TGGT1_256990 – glycyl-tRNA synthetase, Toxoplasma gondii

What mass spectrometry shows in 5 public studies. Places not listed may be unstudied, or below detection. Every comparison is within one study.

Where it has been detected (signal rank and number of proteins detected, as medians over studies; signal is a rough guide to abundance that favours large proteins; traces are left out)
  tachyzoites [rank 220 of 4400 (3 studies, 120 to 220)]
  cultured cells [rank 210 of 2600 (1 study)]

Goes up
  cultured human cells | Toxoplasma gondii infection vs uninfected | quantified only in infected (n=6)